Ubiquitylation sites in GCN2-knockout versus control human HAP1 cells treated with azacytidine

GCN2 (EIF2AK4) is a kinase that senses uncharged tRNA and stalled or collided ribosomes with the help of its activator GCN1. It then phosphorylates eIF2α to switch on the integrated stress response. Azacytidine, a cytidine analogue used against myeloid leukemia, damages mRNA, and in HAP1 cells it kills through this GCN1–GCN2 pathway. GCN2-knockout cells and control cells edited at the AAVS1 safe-harbour locus were both given 5 µM azacytidine for 4 hours, and ubiquitin-modified peptides were enriched through their diglycine remnant.

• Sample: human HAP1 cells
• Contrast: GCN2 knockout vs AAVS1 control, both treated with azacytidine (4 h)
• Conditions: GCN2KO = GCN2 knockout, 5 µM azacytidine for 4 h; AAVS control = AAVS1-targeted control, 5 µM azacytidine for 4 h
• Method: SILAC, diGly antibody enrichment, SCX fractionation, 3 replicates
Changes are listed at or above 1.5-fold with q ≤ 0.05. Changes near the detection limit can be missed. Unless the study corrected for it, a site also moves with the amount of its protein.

Of 8736 ubiquitylation (diGly remnant) sites compared, 15 were higher and 25 lower in “GCN2KO” than in “AAVS control”.

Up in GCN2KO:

| gene | residue | protein id | protein | fold | consistent replicates |
| --- | --- | --- | --- | --- | --- |
| GOSR1 | K204 | O95249 | Golgi SNAP receptor complex member 1 | 69-fold | 2/2 |
| ZNF576 | K84 | Q9H609 | Zinc finger protein 576 | 30-fold | 2/2 |
| RPL19 | K181 | P84098 | Ribosomal protein L19 | 7.9-fold | 3/3 |
| RPL19 | K180 | P84098 | Ribosomal protein L19 | 7.7-fold | 3/3 |
| MACROH2A2 | K116 | Q9P0M6 | Core histone macro-H2A.2 | 6.9-fold | 3/3 |
| RPL19 | K186 | P84098 | Ribosomal protein L19 | 4.5-fold | 3/3 |
| RPL13A | K25 | P40429 | Large ribosomal subunit protein uL13 | 4.4-fold | 3/3 |
| RPL13A | K53 | P40429 | Large ribosomal subunit protein uL13 | 3.8-fold | 3/3 |
| PCM1 | K1440 | Q15154 | Pericentriolar material 1 protein | 3.6-fold | 3/3 |
| RPS3 | K75 | P23396 | Small ribosomal subunit protein uS3 | 3.2-fold | 3/3 |
| RPL13A | K159 | P40429 | Large ribosomal subunit protein uL13 | 3.2-fold | 3/3 |
| CCAR2 | K93 | Q8N163 | Cell cycle and apoptosis regulator protein 2 | 3.1-fold | 3/3 |
| RPS3 | K90 | P23396 | Small ribosomal subunit protein uS3 | 3-fold | 3/3 |
| CCAR2 | K287 | Q8N163 | Cell cycle and apoptosis regulator protein 2 | 3-fold | 3/3 |
| CYC1 | K50 | P08574 | Cytochrome c1, heme protein, mitochondrial | 2.9-fold | 3/3 |

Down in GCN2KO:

| gene name | residue | accession | protein | fold | consistent replicates |
| --- | --- | --- | --- | --- | --- |
| ZNF546 | K635 | Q86UE3 | Zinc finger protein 546 | 57-fold | 2/2 |
| CHAC1 | K109 | A0A0C4DGX1 | Cation transport regulator-like protein 1 | 13-fold | 2/2 |
| NSG1 | K3 | P42857 | Neuronal vesicle trafficking-associated protein 1 | 5.1-fold | 3/3 |
| NSG1 | K11 | P42857 | Neuronal vesicle trafficking-associated protein 1 | 4.2-fold | 3/3 |
| NSG1 | K49 | P42857 | Neuronal vesicle trafficking-associated protein 1 | 3.8-fold | 3/3 |
| EPHA3 | K977 | P29320 | Ephrin type-A receptor 3 | 3.7-fold | 3/3 |
| NDUFA8 | K106 | P51970 | NADH dehydrogenase [ubiquinone] 1 alpha subcomplex subunit 8 | 3.5-fold | 3/3 |
| CCDC58 | K114 | C9JQ41 | Coiled-coil domain-containing protein 58 | 3.5-fold | 3/3 |
| MET | K1190 | P08581 | Hepatocyte growth factor receptor | 3.5-fold | 3/3 |
| ITM2C | K3 | Q9NQX7 | Integral membrane protein 2C | 3.3-fold | 3/3 |
| DNM1L | K597 | O00429 | Dynamin-1-like protein | 3.2-fold | 3/3 |
| GNL3L | K297 | Q9NVN8 | Guanine nucleotide-binding protein-like 3-like protein | 2.9-fold | 3/3 |
| MIEF1 | K88 | B0QY95 | Mitochondrial dynamics protein MID51 | 2.8-fold | 3/3 |
| NDFIP1 | K204 | Q9BT67 | NEDD4 family-interacting protein 1 | 2.7-fold | 3/3 |
| MFF | K54 | Q9GZY8 | Mitochondrial fission factor | 2.7-fold | 3/3 |
| TMEM165 | K180 | Q9HC07 | Transmembrane protein 165 | 2.6-fold | 3/3 |
| MID1IP1 | K173 | Q9NPA3 | Mid1-interacting protein 1 | 2.6-fold | 3/3 |
| CSTF2T | K189 | Q9H0L4 | Cleavage stimulation factor subunit 2 tau variant | 2.6-fold | 3/3 |
| PAK2 | K492 | Q13177 | Serine/threonine-protein kinase PAK 2 | 2.5-fold | 3/3 |
| EPHA4 | K735 | P54764 | Ephrin type-A receptor 4 | 2.5-fold | 3/3 |
| PGAM5 | K88 | Q96HS1 | Serine/threonine-protein phosphatase PGAM5, mitochondrial | 2.5-fold | 3/3 |
| CALCOCO2 | K299 | Q13137 | Calcium-binding and coiled-coil domain-containing protein 2 | 2.5-fold | 3/3 |
| MFF | K302 | Q9GZY8 | Mitochondrial fission factor | 2.4-fold | 3/3 |
| DHCR24 | K76 | Q15392 | Delta(24)-sterol reductase | 2.3-fold | 3/3 |
| MIEF1 | K127 | B0QY95 | Mitochondrial dynamics protein MID51 | 2.3-fold | 3/3 |

CHAC1, a stress-response gene driven by ATF4, is among the strongest decreases, as expected when GCN2 signalling is lost. Ubiquitylation of the ribosomal proteins RPL19, uL13 and uS3 rises, while several mitochondrial fission factors (MFF, MID51, DRP1) show less. The knockout and control lines are separately derived clones, so isolated large changes such as those at ZNF546, ZNF576 or GOSR1 may reflect clonal differences rather than GCN2 loss.